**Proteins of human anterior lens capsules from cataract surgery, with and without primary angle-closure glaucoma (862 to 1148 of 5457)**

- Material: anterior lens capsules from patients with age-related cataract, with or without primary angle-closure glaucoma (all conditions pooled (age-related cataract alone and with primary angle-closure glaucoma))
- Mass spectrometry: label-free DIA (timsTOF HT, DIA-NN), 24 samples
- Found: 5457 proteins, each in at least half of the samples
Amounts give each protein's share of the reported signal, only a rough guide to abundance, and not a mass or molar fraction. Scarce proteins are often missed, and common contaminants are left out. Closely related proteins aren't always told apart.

| rank | gene | protein name | amount (ppm) | found in |
| --- | --- | --- | --- | --- |
| 862 | MTA2 | Metastasis-associated protein MTA2 | 150 | 24/24 |
| 863 | DNM2 | Dynamin-2 | 150 | 24/24 |
| 864 | TOMM34 | Mitochondrial import receptor subunit TOM34 | 150 | 24/24 |
| 865 | RPL34 | Large ribosomal subunit protein eL34 | 150 | 24/24 |
| 866 | PSMC4 | 26S proteasome regulatory subunit 6B | 150 | 24/24 |
| 867 | NECTIN2 | Nectin-2 | 150 | 24/24 |
| 868 | SEPTIN7 | Septin-7 | 150 | 24/24 |
| 869 | GHITM | Growth hormone-inducible transmembrane protein | 150 | 24/24 |
| 870 | KIAA1217 | Sickle tail protein homolog | 150 | 24/24 |
| 871 | TFRC | Transferrin receptor protein 1 | 150 | 24/24 |
| 872 | APOD | Apolipoprotein D | 150 | 24/24 |
| 873 | NAP1L1 | Nucleosome assembly protein 1-like 1 | 150 | 24/24 |
| 874 | UGP2 | UTP--glucose-1-phosphate uridylyltransferase | 150 | 24/24 |
| 875 | LTA4H | Leukotriene A-4 hydrolase | 150 | 24/24 |
| 876 | TXNDC5 | Thioredoxin domain-containing protein 5 | 150 | 24/24 |
| 877 | RPS20 | Small ribosomal subunit protein uS10 | 150 | 24/24 |
| 878 | FRZB | Secreted frizzled-related protein 3 | 150 | 24/24 |
| 879 | KTN1 | Kinectin | 150 | 24/24 |
| 880 | IGFBP5 | Insulin-like growth factor-binding protein 5 | 150 | 24/24 |
| 881 | PSMD14 | 26S proteasome non-ATPase regulatory subunit 14 | 150 | 24/24 |
| 882 | BSG | Basigin | 140 | 24/24 |
| 883 | AGO1 | Protein argonaute-1 | 140 | 24/24 |
| 884 | AHSA1 | Activator of 90 kDa heat shock protein ATPase homolog 1 | 140 | 24/24 |
| 885 | QDPR | Dihydropteridine reductase | 140 | 24/24 |
| 886 | PMPCA | Mitochondrial-processing peptidase subunit alpha | 140 | 24/24 |
| 887 | SMC1A | Structural maintenance of chromosomes protein 1A | 140 | 24/24 |
| 888 | SUCLG1 | Succinate--CoA ligase [ADP/GDP-forming] subunit alpha, mitochondrial | 140 | 24/24 |
| 889 | EXOC5 | Exocyst complex component 5 | 140 | 24/24 |
| 890 | SERPING1 | Plasma protease C1 inhibitor | 140 | 24/24 |
| 891 | NDUFA10 | NADH dehydrogenase [ubiquinone] 1 alpha subcomplex subunit 10, mitochondrial | 140 | 24/24 |
| 892 | RAP1B | Ras-related protein Rap-1b | 140 | 24/24 |
| 893 | PDLIM2 | PDZ and LIM domain protein 2 | 140 | 24/24 |
| 894 | NAPA | Alpha-soluble NSF attachment protein | 140 | 24/24 |
| 895 | ETFB | Electron transfer flavoprotein subunit beta | 140 | 24/24 |
| 896 | APOO | MICOS complex subunit MIC26 | 140 | 24/24 |
| 897 | SNRPD2 | Small nuclear ribonucleoprotein Sm D2 | 140 | 24/24 |
| 898 | ARL6IP5 | PRA1 family protein 3 | 140 | 24/24 |
| 899 | ATG7 | Ubiquitin-like modifier-activating enzyme ATG7 | 140 | 24/24 |
| 900 | HPRT1 | Hypoxanthine-guanine phosphoribosyltransferase | 140 | 24/24 |
| 901 | AKR7A2 | Aflatoxin B1 aldehyde reductase member 2 | 140 | 24/24 |
| 902 | RELA | Transcription factor p65 | 140 | 24/24 |
| 903 | TARS2 | Threonine--tRNA ligase, mitochondrial | 140 | 24/24 |
| 904 | ILVBL | 2-hydroxyacyl-CoA lyase 2 | 140 | 24/24 |
| 905 | ALDH18A1 | Delta-1-pyrroline-5-carboxylate synthase | 140 | 24/24 |
| 906 | UBXN6 | UBX domain-containing protein 6 | 140 | 24/24 |
| 907 | PDCD4 | Programmed cell death protein 4 | 140 | 24/24 |
| 908 | RAB5C | Ras-related protein Rab-5C | 140 | 24/24 |
| 909 | PSMB7 | Proteasome subunit beta type-7 | 140 | 24/24 |
| 910 | TLN1 | Talin-1 | 140 | 24/24 |
| 911 | PARP1 | Poly [ADP-ribose] polymerase 1 | 140 | 24/24 |
| 912 | BANF1 | Barrier-to-autointegration factor | 140 | 24/24 |
| 913 | OLA1 | Obg-like ATPase 1 | 140 | 24/24 |
| 914 | CTNNB1 | Catenin beta-1 | 140 | 24/24 |
| 915 | RPL36 | Large ribosomal subunit protein eL36 | 140 | 24/24 |
| 916 | SETD7 | Histone-lysine N-methyltransferase SETD7 | 140 | 24/24 |
| 917 | RPS23 | Small ribosomal subunit protein uS12 | 140 | 24/24 |
| 918 | STT3A | Dolichyl-diphosphooligosaccharide--protein glycosyltransferase subunit STT3A | 140 | 24/24 |
| 919 | PDXDC1 | Pyridoxal-dependent decarboxylase domain-containing protein 1 | 140 | 24/24 |
| 920 | GPX1 | Glutathione peroxidase 1 | 140 | 24/24 |
| 921 | COX7A2L | Cytochrome c oxidase subunit 7A2-like, mitochondrial | 140 | 24/24 |
| 922 | PDLIM1 | PDZ and LIM domain protein 1 | 140 | 24/24 |
| 923 | ARPC5 | Actin-related protein 2/3 complex subunit 5 | 140 | 24/24 |
| 924 | CFB | Complement factor B | 140 | 24/24 |
| 925 | PRSS56 | Serine protease 56 | 140 | 24/24 |
| 926 | SLC7A8 | Large neutral amino acids transporter small subunit 2 | 140 | 24/24 |
| 927 | MRPS7 | Small ribosomal subunit protein uS7m | 140 | 24/24 |
| 928 | ACSL1 | Long-chain-fatty-acid--CoA ligase 1 | 140 | 24/24 |
| 929 | APOH | Beta-2-glycoprotein 1 | 130 | 24/24 |
| 930 | LRRC47 | Leucine-rich repeat-containing protein 47 | 130 | 24/24 |
| 931 | LRPPRC | Leucine-rich PPR motif-containing protein, mitochondrial | 130 | 24/24 |
| 932 | CTSB | Cathepsin B | 130 | 24/24 |
| 933 | RIPK1 | Receptor-interacting serine/threonine-protein kinase 1 | 130 | 24/24 |
| 934 | TPP1 | Tripeptidyl-peptidase 1 | 130 | 24/24 |
| 935 | GNA13 | Guanine nucleotide-binding protein subunit alpha-13 | 130 | 24/24 |
| 936 | ITIH2 | Inter-alpha-trypsin inhibitor heavy chain H2 | 130 | 24/24 |
| 937 | PNPLA6 | Patatin-like phospholipase domain-containing protein 6 | 130 | 24/24 |
| 938 | DRG2 | Developmentally-regulated GTP-binding protein 2 | 130 | 24/24 |
| 939 | ELOC | Elongin-C | 130 | 24/24 |
| 940 | CA3 | Carbonic anhydrase 3 | 130 | 24/24 |
| 941 | ACO1 | Cytoplasmic aconitate hydratase | 130 | 24/24 |
| 942 | GBE1 | 1,4-alpha-glucan-branching enzyme | 130 | 24/24 |
| 943 | CNP | 2',3'-cyclic-nucleotide 3'-phosphodiesterase | 130 | 24/24 |
| 944 | CD151 | CD151 antigen | 130 | 24/24 |
| 945 | PNPO | Pyridoxine-5'-phosphate oxidase | 130 | 24/24 |
| 946 | UFD1 | Ubiquitin recognition factor in ER-associated degradation protein 1 | 130 | 24/24 |
| 947 | ATP6V1B2 | V-type proton ATPase subunit B, brain isoform | 130 | 24/24 |
| 948 | TMEM43 | Transmembrane protein 43 | 130 | 24/24 |
| 949 | RANBP1 | Ran-specific GTPase-activating protein | 130 | 24/24 |
| 950 | NDUFA8 | NADH dehydrogenase [ubiquinone] 1 alpha subcomplex subunit 8 | 130 | 24/24 |
| 951 | DDX17 | Probable ATP-dependent RNA helicase DDX17 | 130 | 24/24 |
| 952 | AIMP1 | Aminoacyl tRNA synthase complex-interacting multifunctional protein 1 | 130 | 24/24 |
| 953 | EPB41L3 | Band 4.1-like protein 3 | 130 | 24/24 |
| 954 | CRIP1 | Cysteine-rich protein 1 | 130 | 23/24 |
| 955 | GNB2 | Guanine nucleotide-binding protein G(I)/G(S)/G(T) subunit beta-2 | 130 | 24/24 |
| 956 | B3GALT1 | Beta-1,3-galactosyltransferase 1 | 130 | 24/24 |
| 957 | PPP2CA | Serine/threonine-protein phosphatase 2A catalytic subunit alpha isoform | 130 | 24/24 |
| 958 | GSS | Glutathione synthetase | 130 | 24/24 |
| 959 | HSPA4 | Heat shock 70 kDa protein 4 | 130 | 24/24 |
| 960 | LMAN2 | Vesicular integral-membrane protein VIP36 | 130 | 24/24 |
| 961 | ATP6V1A | V-type proton ATPase catalytic subunit A | 130 | 24/24 |
| 962 | PSMF1 | Proteasome inhibitor PI31 subunit | 130 | 24/24 |
| 963 | SLC25A24 | Mitochondrial adenyl nucleotide antiporter SLC25A24 | 130 | 24/24 |
| 964 | IDH3A | Isocitrate dehydrogenase [NAD] subunit alpha, mitochondrial | 130 | 24/24 |
| 965 | CAV1 | Caveolin-1 | 130 | 24/24 |
| 966 | ANP32B | Acidic leucine-rich nuclear phosphoprotein 32 family member B | 130 | 24/24 |
| 967 | RPS26 | Small ribosomal subunit protein eS26 | 130 | 24/24 |
| 968 | SHMT2 | Serine hydroxymethyltransferase, mitochondrial | 130 | 24/24 |
| 969 | CRYZL1 | Quinone oxidoreductase-like protein 1 | 130 | 24/24 |
| 970 | SUB1 | Activated RNA polymerase II transcriptional coactivator p15 | 130 | 24/24 |
| 971 | FDPS | Farnesyl pyrophosphate synthase | 130 | 24/24 |
| 972 | GLDC | Glycine dehydrogenase (decarboxylating), mitochondrial | 130 | 24/24 |
| 973 | CAVIN2 | Caveolae-associated protein 2 | 130 | 24/24 |
| 974 | NIPSNAP2 | Protein NipSnap homolog 2 | 130 | 24/24 |
| 975 | CAPN1 | Calpain-1 catalytic subunit | 130 | 24/24 |
| 976 | SNRPB | Small nuclear ribonucleoprotein-associated proteins B and B' | 130 | 24/24 |
| 977 | AP2B1 | AP-2 complex subunit beta | 130 | 24/24 |
| 978 | SNX3 | Sorting nexin-3 | 130 | 24/24 |
| 979 | SCARB2 | Lysosome membrane protein 2 | 130 | 24/24 |
| 980 | RDX | Radixin | 130 | 24/24 |
| 981 | ACTA2 | Actin, aortic smooth muscle | 130 | 24/24 |
| 982 | HSD17B10 | 3-hydroxyacyl-CoA dehydrogenase type-2 | 130 | 24/24 |
| 983 | TST | Thiosulfate sulfurtransferase | 130 | 24/24 |
| 984 | DLAT | Dihydrolipoyllysine-residue acetyltransferase component of pyruvate dehydrogenase complex, mitochondrial | 130 | 24/24 |
| 985 | EIF3L | Eukaryotic translation initiation factor 3 subunit L | 130 | 24/24 |
| 986 | EIF3CL/EIF3C | Eukaryotic translation initiation factor 3 subunit C-like protein | 130 | 24/24 |
| 987 | EIF3B | Eukaryotic translation initiation factor 3 subunit B | 130 | 24/24 |
| 988 | UBE2L3 | Ubiquitin-conjugating enzyme E2 L3 | 130 | 24/24 |
| 989 | ASMTL | Probable bifunctional dTTP/UTP pyrophosphatase/methyltransferase protein | 130 | 24/24 |
| 990 | SACM1L | Phosphatidylinositol-3-phosphatase SAC1 | 130 | 24/24 |
| 991 | MAGT1 | Dolichyl-diphosphooligosaccharide--protein glycosyltransferase subunit MAGT1 | 130 | 24/24 |
| 992 | RBBP7 | Histone-binding protein RBBP7 | 130 | 24/24 |
| 993 | PRMT1 | Protein arginine N-methyltransferase 1 | 130 | 24/24 |
| 994 | EPRS1 | Bifunctional glutamate/proline--tRNA ligase | 130 | 24/24 |
| 995 | AGK | Acylglycerol kinase, mitochondrial | 130 | 24/24 |
| 996 | GSPT1 | Eukaryotic peptide chain release factor GTP-binding subunit ERF3A | 120 | 24/24 |
| 997 | RPS17 | Small ribosomal subunit protein eS17 | 120 | 24/24 |
| 998 | ZNF512 | Zinc finger protein 512 | 120 | 23/24 |
| 999 | DDB1 | DNA damage-binding protein 1 | 120 | 24/24 |
| 1000 | FAM114A2 | Protein FAM114A2 | 120 | 24/24 |
| 1001 | BUB3 | Mitotic checkpoint protein BUB3 | 120 | 24/24 |
| 1002 | MESD | LRP chaperone MESD | 120 | 24/24 |
| 1003 | EXOSC6 | Exosome complex component MTR3 | 120 | 24/24 |
| 1004 | ILF2 | Interleukin enhancer-binding factor 2 | 120 | 24/24 |
| 1005 | MATR3 | Matrin-3 | 120 | 24/24 |
| 1006 | DIPK2A | Divergent protein kinase domain 2A | 120 | 24/24 |
| 1007 | ERP44 | Endoplasmic reticulum resident protein 44 | 120 | 24/24 |
| 1008 | SBSPON | Somatomedin-B and thrombospondin type-1 domain-containing protein | 120 | 24/24 |
| 1009 | SCRN1 | Secernin-1 | 120 | 24/24 |
| 1010 | PON2 | Serum paraoxonase/arylesterase 2 | 120 | 24/24 |
| 1011 | ADAMTSL5 | ADAMTS-like protein 5 | 120 | 24/24 |
| 1012 | PPA1 | Inorganic pyrophosphatase | 120 | 24/24 |
| 1013 | IDH1 | Isocitrate dehydrogenase [NADP] cytoplasmic | 120 | 24/24 |
| 1014 | NT5DC2 | 5'-nucleotidase domain-containing protein 2 | 120 | 24/24 |
| 1015 | AKAP12 | A-kinase anchor protein 12 | 120 | 24/24 |
| 1016 | STX7 | Syntaxin-7 | 120 | 24/24 |
| 1017 | RPL32 | Large ribosomal subunit protein eL32 | 120 | 24/24 |
| 1018 | GATD3 | Glutamine amidotransferase-like class 1 domain-containing protein 3, mitochondrial | 120 | 24/24 |
| 1019 | SEPTIN11 | Septin-11 | 120 | 24/24 |
| 1020 | ATL3 | Atlastin-3 | 120 | 24/24 |
| 1021 | SRSF7 | Serine/arginine-rich splicing factor 7 | 120 | 24/24 |
| 1022 | AMBP | Protein AMBP | 120 | 24/24 |
| 1023 | ADSS2 | Adenylosuccinate synthetase isozyme 2 | 120 | 24/24 |
| 1024 | PABPC1 | Polyadenylate-binding protein 1 | 120 | 24/24 |
| 1025 | EIF2S1 | Eukaryotic translation initiation factor 2 subunit 1 | 120 | 24/24 |
| 1026 | NAP1L4 | Nucleosome assembly protein 1-like 4 | 120 | 24/24 |
| 1027 | GPX4 | Phospholipid hydroperoxide glutathione peroxidase GPX4 | 120 | 24/24 |
| 1028 | S100A8 | Protein S100-A8 | 120 | 24/24 |
| 1029 | CNN2 | Calponin-2 | 120 | 24/24 |
| 1030 | METRN | Meteorin | 120 | 24/24 |
| 1031 | IGHV3-74 | Immunoglobulin heavy variable 3-74 | 120 | 24/24 |
| 1032 | ROCK1 | Rho-associated protein kinase 1 | 120 | 24/24 |
| 1033 | PSMD11 | 26S proteasome non-ATPase regulatory subunit 11 | 120 | 24/24 |
| 1034 | CALU | Calumenin | 120 | 24/24 |
| 1035 | RAB24 | Ras-related protein Rab-24 | 120 | 24/24 |
| 1036 | RHAG | Ammonium transporter Rh type A | 120 | 24/24 |
| 1037 | ARF5 | ADP-ribosylation factor 5 | 120 | 24/24 |
| 1038 | SFXN1 | Sideroflexin-1 | 120 | 24/24 |
| 1039 | NDUFB11 | NADH dehydrogenase [ubiquinone] 1 beta subcomplex subunit 11, mitochondrial | 120 | 24/24 |
| 1040 | GET3 | ATPase GET3 | 120 | 24/24 |
| 1041 | DNAJA2 | DnaJ homolog subfamily A member 2 | 120 | 24/24 |
| 1042 | NDUFV2 | NADH dehydrogenase [ubiquinone] flavoprotein 2, mitochondrial | 120 | 24/24 |
| 1043 | XPO1 | Exportin-1 | 120 | 24/24 |
| 1044 | EIF3A | Eukaryotic translation initiation factor 3 subunit A | 120 | 24/24 |
| 1045 | TSPO | Translocator protein | 120 | 24/24 |
| 1046 | VPS35 | Vacuolar protein sorting-associated protein 35 | 120 | 24/24 |
| 1047 | PSMC1 | 26S proteasome regulatory subunit 4 | 120 | 24/24 |
| 1048 | MVP | Major vault protein | 120 | 24/24 |
| 1049 | SMC3 | Structural maintenance of chromosomes protein 3 | 120 | 24/24 |
| 1050 | SEMA4D | Semaphorin-4D | 120 | 19/24 |
| 1051 | IDH2 | Isocitrate dehydrogenase [NADP], mitochondrial | 120 | 24/24 |
| 1052 | ACY1 | Aminoacylase-1 | 120 | 24/24 |
| 1053 | PSMD3 | 26S proteasome non-ATPase regulatory subunit 3 | 120 | 24/24 |
| 1054 | TMX1 | Thioredoxin-related transmembrane protein 1 | 120 | 24/24 |
| 1055 | PSME4 | Proteasome activator complex subunit 4 | 120 | 23/24 |
| 1056 | IST1 | IST1 homolog | 120 | 24/24 |
| 1057 | FHL1 | Four and a half LIM domains protein 1 | 120 | 24/24 |
| 1058 | BAG6 | Large proline-rich protein BAG6 | 120 | 24/24 |
| 1059 | NDUFB5 | NADH dehydrogenase [ubiquinone] 1 beta subcomplex subunit 5, mitochondrial | 120 | 24/24 |
| 1060 | MRPL37 | Large ribosomal subunit protein mL37 | 120 | 24/24 |
| 1061 | ANXA4 | Annexin A4 | 120 | 24/24 |
| 1062 | CCS | Copper chaperone for superoxide dismutase | 120 | 24/24 |
| 1063 | MYDGF | Myeloid-derived growth factor | 120 | 24/24 |
| 1064 | PIGW | Glucosaminyl-phosphatidylinositol-acyltransferase PIGW | 120 | 18/24 |
| 1065 | BLVRA | Biliverdin reductase A | 120 | 24/24 |
| 1066 | PAFAH1B3 | Platelet-activating factor acetylhydrolase IB subunit alpha1 | 120 | 24/24 |
| 1067 | EEA1 | Early endosome antigen 1 | 120 | 24/24 |
| 1068 | NDUFA12 | NADH dehydrogenase [ubiquinone] 1 alpha subcomplex subunit 12 | 120 | 24/24 |
| 1069 | GLYR1 | Cytokine-like nuclear factor N-PAC | 110 | 24/24 |
| 1070 | PSMA2 | Proteasome subunit alpha type-2 | 110 | 24/24 |
| 1071 | MGST2 | Microsomal glutathione S-transferase 2 | 110 | 24/24 |
| 1072 | MYO1B | Unconventional myosin-Ib | 110 | 24/24 |
| 1073 | DECR1 | 2,4-dienoyl-CoA reductase [(3E)-enoyl-CoA-producing], mitochondrial | 110 | 24/24 |
| 1074 | MYO5B | Unconventional myosin-Vb | 110 | 24/24 |
| 1075 | CORO1C | Coronin-1C | 110 | 24/24 |
| 1076 | NUDT5 | ADP-sugar pyrophosphatase | 110 | 24/24 |
| 1077 | PRKDC | DNA-dependent protein kinase catalytic subunit | 110 | 24/24 |
| 1078 | SNRNP200 | U5 small nuclear ribonucleoprotein 200 kDa helicase | 110 | 24/24 |
| 1079 | GOT1 | Aspartate aminotransferase, cytoplasmic | 110 | 24/24 |
| 1080 | DOCK6 | Dedicator of cytokinesis protein 6 | 110 | 24/24 |
| 1081 | CCDC6 | Coiled-coil domain-containing protein 6 | 110 | 24/24 |
| 1082 | UQCRQ | Cytochrome b-c1 complex subunit 8 | 110 | 24/24 |
| 1083 | NUDT4 | Diphosphoinositol polyphosphate phosphohydrolase 2 | 110 | 24/24 |
| 1084 | EIF6 | Eukaryotic translation initiation factor 6 | 110 | 24/24 |
| 1085 | ITIH4 | Inter-alpha-trypsin inhibitor heavy chain H4 | 110 | 24/24 |
| 1086 | EIF4G3 | Eukaryotic translation initiation factor 4 gamma 3 | 110 | 24/24 |
| 1087 | ECH1 | Delta(3,5)-Delta(2,4)-dienoyl-CoA isomerase, mitochondrial | 110 | 24/24 |
| 1088 | CYB5R2 | NADH-cytochrome b5 reductase 2 | 110 | 24/24 |
| 1089 | TRIM25 | E3 ubiquitin/ISG15 ligase TRIM25 | 110 | 24/24 |
| 1090 | DLST | Dihydrolipoyllysine-residue succinyltransferase component of 2-oxoglutarate dehydrogenase complex, mitochondrial | 110 | 24/24 |
| 1091 | ARPC3 | Actin-related protein 2/3 complex subunit 3 | 110 | 24/24 |
| 1092 | PDIA4 | Protein disulfide-isomerase A4 | 110 | 24/24 |
| 1093 | GMPR2 | GMP reductase 2 | 110 | 24/24 |
| 1094 | EIF3E | Eukaryotic translation initiation factor 3 subunit E | 110 | 24/24 |
| 1095 | ACAA2 | 3-ketoacyl-CoA thiolase, mitochondrial | 110 | 24/24 |
| 1096 | NIT2 | Omega-amidase NIT2 | 110 | 24/24 |
| 1097 | PSMD6 | 26S proteasome non-ATPase regulatory subunit 6 | 110 | 24/24 |
| 1098 | MAP2K3 | Dual specificity mitogen-activated protein kinase kinase 3 | 110 | 22/24 |
| 1099 | CDH2 | Cadherin-2 | 110 | 24/24 |
| 1100 | PPIL1 | Peptidyl-prolyl cis-trans isomerase-like 1 | 110 | 24/24 |
| 1101 | CPNE1 | Copine-1 | 110 | 24/24 |
| 1102 | CD59 | CD59 glycoprotein | 110 | 24/24 |
| 1103 | AP2M1 | AP-2 complex subunit mu | 110 | 24/24 |
| 1104 | SNRPGP15/SNRPG | Putative small nuclear ribonucleoprotein G-like protein 15 | 110 | 24/24 |
| 1105 | CHCHD2 | Coiled-coil-helix-coiled-coil-helix domain-containing protein 2 | 110 | 24/24 |
| 1106 | CORO1B | Coronin-1B | 110 | 24/24 |
| 1107 | SAA4 | Serum amyloid A-4 protein | 110 | 24/24 |
| 1108 | IGKV2D-29 | Immunoglobulin kappa variable 2D-29 | 110 | 24/24 |
| 1109 | SIN3A | Paired amphipathic helix protein Sin3a | 110 | 24/24 |
| 1110 | RCN1 | Reticulocalbin-1 | 110 | 24/24 |
| 1111 | ITCH | E3 ubiquitin-protein ligase Itchy homolog | 110 | 24/24 |
| 1112 | AGFG1 | Arf-GAP domain and FG repeat-containing protein 1 | 110 | 24/24 |
| 1113 | DYNC1I1 | Cytoplasmic dynein 1 intermediate chain 1 | 110 | 24/24 |
| 1114 | GSTZ1 | Maleylacetoacetate isomerase | 110 | 24/24 |
| 1115 | KRT19 | Keratin, type I cytoskeletal 19 | 110 | 24/24 |
| 1116 | NPM1 | Nucleophosmin | 110 | 24/24 |
| 1117 | THEM6 | Protein THEM6 | 110 | 24/24 |
| 1118 | RPL37A | Large ribosomal subunit protein eL43 | 110 | 24/24 |
| 1119 | PSMC6 | 26S proteasome regulatory subunit 10B | 110 | 24/24 |
| 1120 | HDHD3 | Haloacid dehalogenase-like hydrolase domain-containing protein 3 | 110 | 24/24 |
| 1121 | SYNCRIP | Heterogeneous nuclear ribonucleoprotein Q | 110 | 24/24 |
| 1122 | TFG | Protein TFG | 110 | 24/24 |
| 1123 | ITIH1 | Inter-alpha-trypsin inhibitor heavy chain H1 | 110 | 24/24 |
| 1124 | NEK9 | Serine/threonine-protein kinase Nek9 | 110 | 24/24 |
| 1125 | NDRG2 | Protein NDRG2 | 110 | 24/24 |
| 1126 | PSMD9 | 26S proteasome non-ATPase regulatory subunit 9 | 110 | 24/24 |
| 1127 | NDUFC2 | NADH dehydrogenase [ubiquinone] 1 subunit C2 | 110 | 24/24 |
| 1128 | NT5C | 5'(3')-deoxyribonucleotidase, cytosolic type | 110 | 24/24 |
| 1129 | HECTD1 | E3 ubiquitin-protein ligase HECTD1 | 110 | 24/24 |
| 1130 | SCP2 | Sterol carrier protein 2 | 110 | 24/24 |
| 1131 | TMEM70 | Transmembrane protein 70, mitochondrial | 110 | 24/24 |
| 1132 | AKT1 | RAC-alpha serine/threonine-protein kinase | 110 | 24/24 |
| 1133 | PSME2 | Proteasome activator complex subunit 2 | 110 | 24/24 |
| 1134 | RPS21 | Small ribosomal subunit protein eS21 | 110 | 24/24 |
| 1135 | TARS1 | Threonine--tRNA ligase 1, cytoplasmic | 110 | 24/24 |
| 1136 | DDX6 | Probable ATP-dependent RNA helicase DDX6 | 110 | 24/24 |
| 1137 | NCEH1 | Neutral cholesterol ester hydrolase 1 | 110 | 24/24 |
| 1138 | CALM1/CALM2/CALM3 | Calmodulin-1 | 110 | 24/24 |
| 1139 | SNCA | Alpha-synuclein | 110 | 24/24 |
| 1140 | STON1 | Stonin-1 | 110 | 24/24 |
| 1141 | MARS1 | Methionine--tRNA ligase, cytoplasmic | 110 | 24/24 |
| 1142 | MTA1 | Metastasis-associated protein MTA1 | 110 | 23/24 |
| 1143 | NAPG | Gamma-soluble NSF attachment protein | 110 | 24/24 |
| 1144 | ENOPH1 | Enolase-phosphatase E1 | 100 | 24/24 |
| 1145 | SYPL1 | Synaptophysin-like protein 1 | 100 | 24/24 |
| 1146 | VPS13D | Intermembrane lipid transfer protein VPS13D | 100 | 22/24 |
| 1147 | VAPB | Vesicle-associated membrane protein-associated protein B/C | 100 | 24/24 |
| 1148 | POFUT1 | GDP-fucose protein O-fucosyltransferase 1 | 100 | 24/24 |